## Venom proteome of the North-East African carpet viper (Echis pyramidum)

Lyophilized venom pooled from several North-East African carpet vipers was digested with trypsin and analysed by label-free LC-MS/MS against all snake protein sequences in UniProt. Like other saw-scaled vipers, this species has venom rich in metalloproteinases that act on the clotting system, alongside phospholipases A2 and C-type lectin-like proteins.

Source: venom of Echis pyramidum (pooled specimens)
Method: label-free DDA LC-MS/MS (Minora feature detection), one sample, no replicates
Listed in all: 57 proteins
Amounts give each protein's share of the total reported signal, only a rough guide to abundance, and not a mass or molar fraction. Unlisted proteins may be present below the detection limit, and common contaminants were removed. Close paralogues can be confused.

rank,gene or accession,name,amount (%)
1,E9JGI3,Metalloproteinase,27
2,P0DMT1,Phospholipase A2 homolog EPL_00195,23
3,A0A140YIG4,Acidic phospholipase A2,15
4,Q7LZK0,Disintegrin echistatin-gamma,3.2
5,Q6X5S8,Snaclec 3,3.1
6,P0DMT4,Cysteine-rich venom protein,2.9
7,B5U6Y6,Snaclec CTL-Eoc124,2.8
8,A0A0A1WDW9,C-type lectin J,2.8
9,Q9PSM8,Snaclec coagulation factor IX/factor X-binding protein subunit B,2.5
10,B5U6Y8,L-amino-acid oxidase,1.7
11,E9JGC9,Metalloproteinase,1.7
12,E9JGC4,Metalloproteinase,1.5
13,E9JGB1,Metalloproteinase,1.4
14,A0A0A1WD34,C-type lectin B,1
15,E9JGB4,Metalloproteinase,0.97
16,Q6X5T0,Snaclec 1,0.75
17,E9JGB7,Metalloproteinase,0.6
18,E9JGI1,Metalloproteinase,0.6
19,A0A0A1WCD8,C-type lectin D,0.56
20,Svmp3-Eoc404,Group III snake venom metalloproteinase,0.56
21,E9JFZ5,Snake venom serine protease,0.46
22,E9JG20,Serine protease,0.37
23,E9JGK4,Metalloproteinase,0.35
24,Q9PSM9,Snaclec coagulation factor IX/factor X-binding protein subunit A,0.33
25,Svmp3-Eoc63,Group III snake venom metalloproteinase,0.3
26,E9JG63,Metalloproteinase,0.29
27,Q9PRP7,Snaclec carinactivase-1 regulatory subunit 14 kDa chain,0.22
28,Q6X1T6,Zinc metalloproteinase-disintegrin-like EoMP06,0.19
29,A0A081DUA8,Nerve growth factor a,0.19
30,Svmp3-Eoc1,Zinc metalloproteinase-disintegrin-like Eoc1,0.17
31,E9JGD0,Metalloproteinase,0.16
32,E9JG12,Serine protease,0.15
33,A0A0A1WDN5,L-amino-acid oxidase,0.13
34,A0A0A1WD30,C-type lectin G,0.13
35,E9JGC1,Metalloproteinase,0.12
36,E9JG07,Snake venom serine protease,0.11
37,E9JGB9,Metalloproteinase,0.096
38,E9JG09,Serine protease,0.091
39,A0A0A1WDQ8,Vascular endothelial growth factor F,0.085
40,E9JGC3,Metalloproteinase,0.073
41,E9JG68,Metalloproteinase,0.063
42,Q7LZK1,Disintegrin echistatin-beta,0.062
43,Eoc00013,Group III snake venom metalloproteinase,0.052
44,E9JG70,Metalloproteinase,0.049
45,Eoc00089,Group III snake venom metalloproteinase,0.048
46,E9JG69,Metalloproteinase,0.04
47,E9JG31,Metalloproteinase,0.037
48,E9JG79,Metalloproteinase,0.031
49,E9JGA2,Metalloproteinase,0.026
50,A0A0A1WDX5,C-type lectin E,0.017
51,E9JG96,Metalloproteinase,0.016
52,P0C7A8,Disintegrin leucogastin-B,0.015
53,A0A0A1WDU0,Phospholipase B-like,0.011
54,Q6X5S0,Snaclec 7,0.0085
55,A0A3G1E3T4,Venom metalloprotease PIII-SVMP EOC00089,0.0045
56,E9JGH7,Metalloproteinase,0.0029
57,B5U6Y7,Snaclec CTL-Eoc125,0.00027

A metalloproteinase and two phospholipase A2 entries account for most of the signal, with many smaller metalloproteinase entries further down. Snaclecs, C-type lectins, a cysteine-rich secretory protein and the disintegrin echistatin-gamma make up much of the remainder.